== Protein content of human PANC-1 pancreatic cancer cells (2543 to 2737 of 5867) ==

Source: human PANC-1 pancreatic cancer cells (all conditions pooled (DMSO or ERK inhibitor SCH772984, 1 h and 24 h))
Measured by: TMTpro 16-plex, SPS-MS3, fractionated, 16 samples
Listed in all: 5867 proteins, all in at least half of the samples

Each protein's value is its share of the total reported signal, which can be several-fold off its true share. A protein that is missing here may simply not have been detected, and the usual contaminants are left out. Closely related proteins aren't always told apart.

rank	symbol	accession	share (ppm)
2543	CHMP1A	Q9HD42	51
2544	PCF11	O94913	51
2545	PITX1	P78337	51
2546	COA3	Q9Y2R0	51
2547	GTF2E2	P29084	51
2548	CSTF2	P33240	51
2549	ORC5	O43913	51
2550	TUBGCP2	Q9BSJ2	51
2551	TOMM34	Q15785	51
2552	RAB18	Q9NP72	51
2553	RIOX2	Q8IUF8	51
2554	VPS26C	O14972	51
2555	WDFY1	Q8IWB7	51
2556	IFITM3	Q01628	51
2557	NCOA5	Q9HCD5	51
2558	LAMP2	P13473	51
2559	UBE2K	P61086	51
2560	MED1	Q15648	51
2561	EXOSC7	Q15024	51
2562	RBKS	Q9H477	51
2563	USP48	Q86UV5	51
2564	APIP	Q96GX9	51
2565	PBXIP1	Q96AQ6	51
2566	UBR2	Q8IWV8	50
2567	CASP2	P42575	50
2568	RBM42	Q9BTD8	50
2569	HRAS	P01112	50
2570	U2AF1	Q01081	50
2571	XRN1	Q8IZH2	50
2572	DOHH	Q9BU89	50
2573	EEFSEC	P57772	50
2574	NOP16	Q9Y3C1	50
2575	HUS1	O60921	50
2576	NELFA	Q9H3P2	50
2577	POM121C	A8CG34	50
2578	INPPL1	O15357	50
2579	LCLAT1	Q6UWP7	50
2580	PUS7	Q96PZ0	50
2581	ASCC2	Q9H1I8	50
2582	DDX54	Q8TDD1	50
2583	TP53BP2	Q13625	50
2584	MYCBP2	O75592	50
2585	SERINC1	Q9NRX5	50
2586	POFUT2	Q9Y2G5	50
2587	PFDN4	Q9NQP4	50
2588	DOCK1	Q14185	50
2589	FBXO6	Q9NRD1	50
2590	MFF	Q9GZY8	50
2591	IMP3	Q9NV31	50
2592	BROX	Q5VW32	50
2593	CC2D1A	Q6P1N0	50
2594	FNBP1	Q96RU3	50
2595	CHMP2A	O43633	50
2596	DGKZ	Q13574	50
2597	ABHD14B	Q96IU4	50
2598	HEBP2	Q9Y5Z4	50
2599	LIG1	P18858	50
2600	DHRS7	Q9Y394	50
2601	STX12	Q86Y82	49
2602	MVK	Q03426	49
2603	NECAP2	Q9NVZ3	49
2604	LSM8	O95777	49
2605	NDUFA4	O00483	49
2606	NELFCD	Q8IXH7	49
2607	LPCAT1	Q8NF37	49
2608	NMES1	Q9C002	49
2609	PON2	Q15165	49
2610	UQCC6	Q69YU5	49
2611	WRNIP1	Q96S55	49
2612	DCTN5	Q9BTE1	49
2613	NOTCH2	Q04721	49
2614	RBPJ	Q06330	49
2615	MAPRE2	Q15555	49
2616	URB1	O60287	49
2617	IFI30	P13284	49
2618	TIGAR	Q9NQ88	49
2619	NDUFB10	O96000	49
2620	MMAB	Q96EY8	49
2621	ANKLE2	Q86XL3	49
2622	LYPLA2	O95372	49
2623	CAMSAP2	Q08AD1	49
2624	RBM3	P98179	49
2625	WDR26	Q9H7D7	49
2626	NFU1	Q9UMS0	49
2627	GLA	P06280	49
2628	FAM98A	Q8NCA5	49
2629	PALS1	Q8N3R9	49
2630	RFC3	P40938	49
2631	MAVS	Q7Z434	49
2632	CPSF2	Q9P2I0	49
2633	SPRYD4	Q8WW59	48
2634	SMN1	Q16637	48
2635	NEDD8	Q15843	48
2636	CUX1	P39880	48
2637	MICAL3	Q7RTP6	48
2638	RTCA	O00442	48
2639	STX7	O15400	48
2640	SRGAP1	Q7Z6B7	48
2641	JMJD6	Q6NYC1	48
2642	SURF4	O15260	48
2643	PEX14	O75381	48
2644	TEX30	Q5JUR7	48
2645	COG1	Q8WTW3	48
2646	HS1BP3	Q53T59	48
2647	CAVIN3	Q969G5	48
2648	CPOX	P36551	48
2649	KIF21A	Q7Z4S6	48
2650	UQCC1	Q9NVA1	48
2651	SPEN	Q96T58	48
2652	RBBP5	Q15291	48
2653	SFSWAP	Q12872	48
2654	CTPS2	Q9NRF8	47
2655	ZC2HC1A	Q96GY0	47
2656	SQLE	Q14534	47
2657	CSTF1	Q05048	47
2658	ZMYND8	Q9ULU4	47
2659	CHEK1	O14757	47
2660	GTF3C3	Q9Y5Q9	47
2661	ZFPL1	O95159	47
2662	PTRHD1	Q6GMV3	47
2663	HOOK2	Q96ED9	47
2664	RPP30	P78346	47
2665	BAZ1A	Q9NRL2	47
2666	MICOS13	Q5XKP0	47
2667	NUMB	P49757	47
2668	ACSF2	Q96CM8	47
2669	PHF5A	Q7RTV0	47
2670	SPECC1	Q5M775	47
2671	CLPTM1	O96005	47
2672	PPIF	P30405	47
2673	TASOR	Q9UK61	47
2674	TTC27	Q6P3X3	47
2675	NKAP	Q8N5F7	47
2676	TBC1D9B	Q66K14	47
2677	SMARCD1	Q96GM5	47
2678	TOM1L1	O75674	47
2679	PRKAR1B	P31321	47
2680	YY1	P25490	47
2681	AAAS	Q9NRG9	47
2682	RAB23	Q9ULC3	47
2683	GATAD2B	Q8WXI9	47
2684	BTAF1	O14981	47
2685	NR3C1	P04150	47
2686	MFN1	Q8IWA4	46
2687	ATP6V0A1	Q93050	46
2688	PHLDB1	Q86UU1	46
2689	MID1	O15344	46
2690	RANBP9	Q96S59	46
2691	ARID1B	Q8NFD5	46
2692	NDUFB11	Q9NX14	46
2693	KNSTRN	Q9Y448	46
2694	TRIM33	Q9UPN9	46
2695	GPATCH1	Q9BRR8	46
2696	SLC39A11	Q8N1S5	46
2697	SF3B5	Q9BWJ5	46
2698	MRPS35	P82673	46
2699	AAMDC	Q9H7C9	46
2700	GLB1	P16278	46
2701	RNASEH2A	O75792	46
2702	DHX32	Q7L7V1	46
2703	TRMT1L	Q7Z2T5	46
2704	MSH3	P20585	46
2705	CHDH	Q8NE62	46
2706	FN3KRP	Q9HA64	46
2707	TNPO2	O14787	46
2708	DDX11	Q96FC9	46
2709	BCL10	O95999	46
2710	MPG	P29372	46
2711	F11R	Q9Y624	46
2712	VPS16	Q9H269	46
2713	AKAP8L	Q9ULX6	46
2714	STRIP1	Q5VSL9	46
2715	NOP53	Q9NZM5	46
2716	VAMP8	Q9BV40	46
2717	P3H2	Q8IVL5	46
2718	DNAJC5	Q9H3Z4	46
2719	TMF1	P82094	45
2720	PPAN	Q9NQ55	45
2721	CTSH	P09668	45
2722	MICAL2	O94851	45
2723	HEATR5B	Q9P2D3	45
2724	GTPBP10	A4D1E9	45
2725	CD63	P08962	45
2726	OTULIN	Q96BN8	45
2727	SMARCD2	Q92925	45
2728	SRPK1	Q96SB4	45
2729	RRP8	O43159	45
2730	NUP88	Q99567	45
2731	HOXC10	Q9NYD6	45
2732	ZNFX1	Q9P2E3	45
2733	TMED5	Q9Y3A6	45
2734	SEPTIN6	Q14141	45
2735	SPATA31C2/SPATA31C1	B4DYI2	45
2736	UBE2G1	P62253	45
2737	ACP1	P24666	45